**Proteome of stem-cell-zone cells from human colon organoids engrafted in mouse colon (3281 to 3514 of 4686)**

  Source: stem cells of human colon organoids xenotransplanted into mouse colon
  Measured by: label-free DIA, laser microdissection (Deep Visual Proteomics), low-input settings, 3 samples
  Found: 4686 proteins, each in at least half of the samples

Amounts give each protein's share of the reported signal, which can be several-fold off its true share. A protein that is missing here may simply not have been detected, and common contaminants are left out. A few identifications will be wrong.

rank	gene	description	amount (ppm)	seen_in
3281	PCSK1N	ProSAAS	43	2/3
3282	VPS53	Vacuolar protein sorting-associated protein 53 homolog	43	3/3
3283	SPTBN2	Spectrin beta chain, non-erythrocytic 2	43	3/3
3284	CLASP2	CLIP-associating protein 2	43	3/3
3285	NEK9	Serine/threonine-protein kinase Nek9	43	3/3
3286	COQ7	NADPH-dependent 3-demethoxyubiquinone 3-hydroxylase, mitochondrial	43	3/3
3287	PRPS1	Ribose-phosphate pyrophosphokinase 1	43	3/3
3288	UBE2R2	Ubiquitin-conjugating enzyme E2 R2	43	3/3
3289	UTP14A	U3 small nucleolar RNA-associated protein 14 homolog A	43	3/3
3290	PSMG1	Proteasome assembly chaperone 1	43	2/3
3291	TIMM21	Mitochondrial import inner membrane translocase subunit Tim21	43	3/3
3292	C2CD5	C2 domain-containing protein 5	43	3/3
3293	PAFAH2	Platelet-activating factor acetylhydrolase 2, cytoplasmic	43	3/3
3294	WDR82	WD repeat-containing protein 82	43	3/3
3295	SCYL2	SCY1-like protein 2	43	3/3
3296	C9orf78	Splicing factor C9orf78	43	2/3
3297	GOSR1	Golgi SNAP receptor complex member 1	43	3/3
3298	THOC6	THO complex subunit 6	43	3/3
3299	SDHD	Succinate dehydrogenase [ubiquinone] cytochrome b small subunit, mitochondrial	43	2/3
3300	XRCC1	DNA repair protein XRCC1	43	3/3
3301	ENO3	Beta-enolase	43	3/3
3302	ZFYVE19	Abscission/NoCut checkpoint regulator	43	3/3
3303	TMX2	Thioredoxin-related transmembrane protein 2	42	3/3
3304	TSR1	Pre-rRNA-processing protein TSR1 homolog	42	2/3
3305	SLC7A5	Large neutral amino acids transporter small subunit 1	42	3/3
3306	STX8	Syntaxin-8	42	3/3
3307	MYO5A	Unconventional myosin-Va	42	3/3
3308	PRKCA	Protein kinase C alpha type	42	3/3
3309	KALRN	Kalirin	42	3/3
3310	ITPR2	Inositol 1,4,5-trisphosphate-gated calcium channel ITPR2	42	2/3
3311	CHP1	Calcineurin B homologous protein 1	42	3/3
3312	HAGH	Hydroxyacylglutathione hydrolase, mitochondrial	42	3/3
3313	WARS2	Tryptophan--tRNA ligase, mitochondrial	42	3/3
3314	TSPAN15	Tetraspanin-15	42	3/3
3315	GTF3C2	General transcription factor 3C polypeptide 2	42	3/3
3316	LSM1	U6 snRNA-associated Sm-like protein LSm1	42	3/3
3317	TMEM30A	Cell cycle control protein 50A	42	3/3
3318	TMTC3	Protein O-mannosyl-transferase TMTC3	42	3/3
3319	PIGK	GPI-anchor transamidase	42	3/3
3320	OPLAH	5-oxoprolinase	42	3/3
3321	WASHC3	WASH complex subunit 3	42	3/3
3322	MMAA	Methylmalonic aciduria type A protein, mitochondrial	42	3/3
3323	SERPINB8	Serpin B8	42	3/3
3324	UBE2Z	Ubiquitin-conjugating enzyme E2 Z	42	3/3
3325	FBLN2	Fibulin-2	42	2/3
3326	PYCR3	Pyrroline-5-carboxylate reductase 3	42	3/3
3327	TIMP1	Metalloproteinase inhibitor 1	42	3/3
3328	CCDC93	Coiled-coil domain-containing protein 93	42	3/3
3329	SUN1	SUN domain-containing protein 1	42	3/3
3330	VRK1	Serine/threonine-protein kinase VRK1	42	3/3
3331	INTS1	Integrator complex subunit 1	42	3/3
3332	PAK4	Serine/threonine-protein kinase PAK 4	42	3/3
3333	THOC7	THO complex subunit 7	42	3/3
3334	MRPS18B	Small ribosomal subunit protein mS40	42	3/3
3335	MYEF2	Myelin expression factor 2	42	3/3
3336	CLPB	Mitochondrial disaggregase	42	3/3
3337	AARSD1	Alanyl-tRNA editing protein Aarsd1	42	2/3
3338	DHCR24	Delta(24)-sterol reductase	42	3/3
3339	FAM107B	Protein FAM107B	42	3/3
3340	CTSZ	Cathepsin Z	42	3/3
3341	SEC24B	Protein transport protein Sec24B	42	3/3
3342	SMARCA4	SWI/SNF-related matrix-associated actin-dependent regulator of chromatin subfamily A member 4	42	3/3
3343	TOR1B	Torsin-1B	42	3/3
3344	EXOSC6	Exosome complex component MTR3	42	3/3
3345	GID8	Glucose-induced degradation protein 8 homolog	42	3/3
3346	DBN1	Drebrin	42	3/3
3347	TUBB1	Tubulin beta-1 chain	42	2/3
3348	CSNK2A2	Casein kinase II subunit alpha'	42	3/3
3349	LMCD1	LIM and cysteine-rich domains protein 1	42	3/3
3350	EEFSEC	Selenocysteine-specific elongation factor	42	3/3
3351	PLS3	Plastin-3	42	2/3
3352	B4GALT3	Beta-1,4-galactosyltransferase 3	42	3/3
3353	NOSIP	Nitric oxide synthase-interacting protein	41	3/3
3354	LSG1	Large subunit GTPase 1 homolog	41	3/3
3355	NOL6	Nucleolar protein 6	41	3/3
3356	PNPLA4	Patatin-like phospholipase domain-containing protein 4	41	2/3
3357	ARHGAP21	Rho GTPase-activating protein 21	41	3/3
3358	NAT1	Arylamine N-acetyltransferase 1	41	3/3
3359	DMKN	Dermokine	41	3/3
3360	CRYM	Ketimine reductase mu-crystallin	41	3/3
3361	ARMC1	Armadillo repeat-containing protein 1	41	3/3
3362	GLRX	Glutaredoxin-1	41	3/3
3363	TBC1D2	TBC1 domain family member 2A	41	2/3
3364	PLBD1	Phospholipase B-like 1	41	3/3
3365	CD46	Membrane cofactor protein	41	3/3
3366	UBASH3B	Ubiquitin-associated and SH3 domain-containing protein B	41	2/3
3367	ZC3H14	Zinc finger CCCH domain-containing protein 14	41	3/3
3368	LRRC1	Leucine-rich repeat-containing protein 1	41	3/3
3369	SEC62	Translocation protein SEC62	41	3/3
3370	TMEM167A	Protein kish-A	41	3/3
3371	FTO	Alpha-ketoglutarate-dependent dioxygenase FTO	41	2/3
3372	PLEKHA5	Pleckstrin homology domain-containing family A member 5	41	3/3
3373	TMEM256	Transmembrane protein 256	41	2/3
3374	LGALSL	Galectin-related protein	41	3/3
3375	TLE3	Transducin-like enhancer protein 3	41	3/3
3376	COMMD9	COMM domain-containing protein 9	41	2/3
3377	STK10	Serine/threonine-protein kinase 10	41	2/3
3378	PWP2	Periodic tryptophan protein 2 homolog	41	3/3
3379	SREK1	Splicing regulatory glutamine/lysine-rich protein 1	41	2/3
3380	PRPF38A	Pre-mRNA-splicing factor 38A	41	3/3
3381	SAP130	Histone deacetylase complex subunit SAP130	41	3/3
3382	RNF214	RING finger protein 214	41	2/3
3383	CCDC51	Mitochondrial potassium channel	41	3/3
3384	NUDT12	NAD-capped RNA hydrolase NUDT12	41	3/3
3385	CLASP1	CLIP-associating protein 1	41	3/3
3386	WDHD1	WD repeat and HMG-box DNA-binding protein 1	41	3/3
3387	UFSP2	Ufm1-specific protease 2	41	3/3
3388	UBE4A	Ubiquitin conjugation factor E4 A	41	3/3
3389	TK1	Thymidine kinase, cytosolic	41	2/3
3390	SRPK2	SRSF protein kinase 2	41	3/3
3391	DNAJB6	DnaJ homolog subfamily B member 6	41	2/3
3392	TRMT5	tRNA (guanine(37)-N(1))-methyltransferase	41	3/3
3393	MAN2A2	Alpha-mannosidase 2x	41	2/3
3394	GTF3C1	General transcription factor 3C polypeptide 1	41	3/3
3395	MMP19	Matrix metalloproteinase-19	41	2/3
3396	ERGIC3	Endoplasmic reticulum-Golgi intermediate compartment protein 3	41	3/3
3397	MICU1	Calcium uptake protein 1, mitochondrial	41	3/3
3398	NFYC	Nuclear transcription factor Y subunit gamma	41	3/3
3399	NUP43	Nucleoporin Nup43	41	3/3
3400	BMS1	Ribosome biogenesis protein BMS1 homolog	41	3/3
3401	UGT1A10	UDP-glucuronosyltransferase 1A10	41	2/3
3402	OCRL	Inositol polyphosphate 5-phosphatase OCRL	41	3/3
3403	ATP8A1	Phospholipid-transporting ATPase IA	41	3/3
3404	MAPK9	Mitogen-activated protein kinase 9	41	3/3
3405	RDX	Radixin	41	2/3
3406	NPEPL1	Probable aminopeptidase NPEPL1	41	3/3
3407	ANKFY1	Rabankyrin-5	40	3/3
3408	NUP58	Nucleoporin p58/p45	40	3/3
3409	BCR	Breakpoint cluster region protein	40	3/3
3410	SIRPA	Tyrosine-protein phosphatase non-receptor type substrate 1	40	2/3
3411	MTIF2	Translation initiation factor IF-2, mitochondrial	40	3/3
3412	SUOX	Sulfite oxidase, mitochondrial	40	3/3
3413	STAT6	Signal transducer and activator of transcription 6	40	3/3
3414	ATP2B4	Plasma membrane calcium-transporting ATPase 4	40	2/3
3415	SVIL	Supervillin	40	3/3
3416	ASH2L	Set1/Ash2 histone methyltransferase complex subunit ASH2	40	2/3
3417	GSK3B	Glycogen synthase kinase-3 beta	40	3/3
3418	FNDC3A	Fibronectin type-III domain-containing protein 3A	40	3/3
3419	DHX16	Pre-mRNA-splicing factor ATP-dependent RNA helicase DHX16	40	3/3
3420	FECH	Ferrochelatase, mitochondrial	40	3/3
3421	ARID1A	AT-rich interactive domain-containing protein 1A	40	2/3
3422	CCDC150	Coiled-coil domain-containing protein 150	40	3/3
3423	LARP4B	La-related protein 4B	40	2/3
3424	PBXIP1	Pre-B-cell leukemia transcription factor-interacting protein 1	40	3/3
3425	NT5DC3	5'-nucleotidase domain-containing protein 3	40	3/3
3426	SRP54	Signal recognition particle subunit SRP54	40	3/3
3427	GOLT1B	Vesicle transport protein GOT1B	40	3/3
3428	NOXO1	NADPH oxidase organizer 1	40	3/3
3429	LUC7L	Putative RNA-binding protein Luc7-like 1	40	3/3
3430	LMF2	Lipase maturation factor 2	40	3/3
3431	TRIM29	Tripartite motif-containing protein 29	40	2/3
3432	PHF6	PHD finger protein 6	40	3/3
3433	MICU2	Calcium uptake protein 2, mitochondrial	40	3/3
3434	SAFB2	Scaffold attachment factor B2	40	3/3
3435	NOC2L	Nucleolar complex protein 2 homolog	40	2/3
3436	SCFD2	Sec1 family domain-containing protein 2	40	2/3
3437	POGLUT1	Protein O-glucosyltransferase 1	40	3/3
3438	CCDC86	Coiled-coil domain-containing protein 86	40	3/3
3439	MPRIP	Myosin phosphatase Rho-interacting protein	40	2/3
3440	NUP210	Nuclear pore membrane glycoprotein 210	40	3/3
3441	TUT4	Terminal uridylyltransferase 4	40	2/3
3442	RPS6KA4	Ribosomal protein S6 kinase alpha-4	40	3/3
3443	RAB11FIP1	Rab11 family-interacting protein 1	40	3/3
3444	ADI1	Acireductone dioxygenase	40	3/3
3445	ZNRD2	Protein ZNRD2	40	2/3
3446	SCGB2A1	Mammaglobin-B	40	2/3
3447	ALDH1A3	Retinaldehyde dehydrogenase 3	40	2/3
3448	MTOR	Serine/threonine-protein kinase mTOR	40	3/3
3449	NAA25	N-alpha-acetyltransferase 25, NatB auxiliary subunit	40	3/3
3450	C11orf98	Uncharacterized protein C11orf98	39	2/3
3451	APOOL	MICOS complex subunit MIC27	39	3/3
3452	PRB4	Basic salivary proline-rich protein 4	39	3/3
3453	RPL37A	Large ribosomal subunit protein eL43	39	3/3
3454	THNSL1	Threonine synthase-like 1	39	3/3
3455	MFSD6	Major facilitator superfamily domain-containing protein 6	39	3/3
3456	GHDC	GH3 domain-containing protein	39	2/3
3457	FAR2	Fatty acyl-CoA reductase 2	39	3/3
3458	DYSF	Dysferlin	39	2/3
3459	GBP6	Guanylate-binding protein 6	39	2/3
3460	SEL1L	Protein sel-1 homolog 1	39	3/3
3461	TMEM132A	Transmembrane protein 132A	39	2/3
3462	WDR70	WD repeat-containing protein 70	39	3/3
3463	SPEN	Msx2-interacting protein	39	2/3
3464	GLA	Alpha-galactosidase A	39	2/3
3465	UBE2E3	Ubiquitin-conjugating enzyme E2 E3	39	2/3
3466	CDC42BPG	Serine/threonine-protein kinase MRCK gamma	39	3/3
3467	TBC1D2B	TBC1 domain family member 2B	39	2/3
3468	NBAS	NBAS subunit of NRZ tethering complex	39	3/3
3469	STRIP1	Striatin-interacting protein 1	39	2/3
3470	DBR1	Lariat debranching enzyme	39	3/3
3471	L1TD1	LINE-1 type transposase domain-containing protein 1	39	2/3
3472	BYSL	Bystin	39	3/3
3473	DHX37	Probable ATP-dependent RNA helicase DHX37	39	3/3
3474	WWP2	NEDD4-like E3 ubiquitin-protein ligase WWP2	39	2/3
3475	SRPK1	SRSF protein kinase 1	39	3/3
3476	BLOC1S3	Biogenesis of lysosome-related organelles complex 1 subunit 3	39	2/3
3477	BCCIP	BRCA2 and CDKN1A-interacting protein	39	3/3
3478	RHOC	Rho-related GTP-binding protein RhoC	39	3/3
3479	POLR2G	DNA-directed RNA polymerase II subunit RPB7	39	2/3
3480	WDR26	WD repeat-containing protein 26	39	3/3
3481	BCAR1	Breast cancer anti-estrogen resistance protein 1	39	2/3
3482	TRIP11	Thyroid receptor-interacting protein 11	39	3/3
3483	POLR1A	DNA-directed RNA polymerase I subunit RPA1	38	3/3
3484	POM121C	Nuclear envelope pore membrane protein POM 121C	38	3/3
3485	TIMM8A	Mitochondrial import inner membrane translocase subunit Tim8 A	38	2/3
3486	BPHL	Serine hydrolase BPHL	38	3/3
3487	SELENOH	Selenoprotein H	38	3/3
3488	XRN1	5'-3' exoribonuclease 1	38	3/3
3489	ITPK1	Inositol-tetrakisphosphate 1-kinase	38	2/3
3490	ITGB5	Integrin beta-5	38	3/3
3491	HNRNPLL	Heterogeneous nuclear ribonucleoprotein L-like	38	3/3
3492	TMED1	Transmembrane emp24 domain-containing protein 1	38	3/3
3493	SCRN2	Secernin-2	38	2/3
3494	FIP1L1	Pre-mRNA 3'-end-processing factor FIP1	38	3/3
3495	NECTIN2	Nectin-2	38	3/3
3496	TMEM63B	Mechanosensitive cation channel TMEM63B	38	3/3
3497	NIPBL	Nipped-B-like protein	38	3/3
3498	PRRC2B	Protein PRRC2B	38	2/3
3499	NCK1	SH2/SH3 adapter protein NCK1	38	3/3
3500	AHCTF1	Protein ELYS	38	3/3
3501	SGCD	Delta-sarcoglycan	38	2/3
3502	WDR33	pre-mRNA 3' end processing protein WDR33	38	3/3
3503	PDP1	[Pyruvate dehydrogenase [acetyl-transferring]]-phosphatase 1, mitochondrial	38	3/3
3504	CDK7	Cyclin-dependent kinase 7	38	3/3
3505	GTF2B	Transcription initiation factor IIB	38	2/3
3506	NCOR1	Nuclear receptor corepressor 1	38	2/3
3507	RUFY2	RUN and FYVE domain-containing protein 2	38	3/3
3508	PLD1	Phospholipase D1	38	3/3
3509	PLSCR1	Phospholipid scramblase 1	38	2/3
3510	H6PD	GDH/6PGL endoplasmic bifunctional protein	38	3/3
3511	PDPR	Pyruvate dehydrogenase phosphatase regulatory subunit, mitochondrial	38	3/3
3512	CCDC25	Coiled-coil domain-containing protein 25	38	2/3
3513	TBK1	Serine/threonine-protein kinase TBK1	38	3/3
3514	ARHGEF2	Rho guanine nucleotide exchange factor 2	38	3/3